Escherichia coli Anaerobic ribonucleoside-triphosphate reductase-activating protein (nrdG)

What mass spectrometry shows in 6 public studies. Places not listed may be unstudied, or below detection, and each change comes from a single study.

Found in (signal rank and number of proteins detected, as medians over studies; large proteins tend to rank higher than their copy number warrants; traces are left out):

cultured cells  #1500 of 2300 (4 studies, 1300 to 1700)

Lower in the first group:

uropathogenic Escherichia coli CFT073 cells grown in MOPS glucose minimal medium; aerobic vs anaerobic growth, wild type: 42× (n=3)
Escherichia coli K-12 MG1655 cells grown in MOPS glucose minimal medium; aerobic vs anaerobic growth, wild type: 23× (n=3)
Escherichia coli BW25113 cells grown anaerobically in LB with nitrate; 2,2'-dipyridyl (iron chelation) vs no chelator, in tusA deletion: quantified only in ΔtusA (n=3)
Escherichia coli BW25113 cells grown in Mueller Hinton broth, stationary phase; tolC ybjP double deletion vs wild type, stationary phase: 1.8× (n=3)